## At5g44450 Alpha N-terminal protein methyltransferase 1 in Arabidopsis thaliana [Q5PP70]

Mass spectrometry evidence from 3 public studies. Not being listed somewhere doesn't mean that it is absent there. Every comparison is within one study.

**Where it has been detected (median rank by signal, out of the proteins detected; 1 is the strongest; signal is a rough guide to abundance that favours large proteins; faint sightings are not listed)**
- cultured cells	rank 1900 of 2800 (1 study)
- whole plant	rank 6200 of 10000 (1 study)

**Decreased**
- Arabidopsis thaliana Col-0 plants; nitrogen starvation vs control with nitrogen: quantified only in control (n=4)
- Arabidopsis thaliana plants; nitrogen starvation vs control with nitrogen, in atg5 knockout: 12× (n=4)
- Arabidopsis thaliana plants; nitrogen starvation vs control with nitrogen, in atg7 knockout: 3.2× (n=4)
- Arabidopsis thaliana plants; nitrogen starvation vs control with nitrogen, in atg8 nine-gene mutant: 7.5× (n=4)